== Neurospora crassa NCU08216 (Cystathionine beta-synthase) [Q7S3M7] ==

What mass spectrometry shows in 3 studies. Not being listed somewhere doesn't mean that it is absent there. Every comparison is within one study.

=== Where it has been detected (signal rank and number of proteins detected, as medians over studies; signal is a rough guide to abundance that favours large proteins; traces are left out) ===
cultured cells  no. 290 of 3200 (2 studies, 250 to 340)
mycelium  no. 330 of 3600 (1 study)
conidia  no. 340 of 3600 (1 study)